**Tetrahydrobiopterin**

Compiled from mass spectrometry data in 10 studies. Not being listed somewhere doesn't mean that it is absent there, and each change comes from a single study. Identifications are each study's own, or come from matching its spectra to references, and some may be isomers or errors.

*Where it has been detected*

• liver (Mus musculus) — 3 studies
• blood plasma (Homo sapiens) — 2 studies
• infected red blood cells (Plasmodium falciparum with Homo sapiens) — 2 studies
• urine (Homo sapiens) — 1 study
• heart (Mus musculus) — 1 study
• whole tadpole (Xenopus tropicalis) — 1 study

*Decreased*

• liver of adult mice with AAV-mediated hepatocyte Cox10 deletion or floxed controls | Cox10 knockout vs Cox10 floxed control | 2.9x (n=5)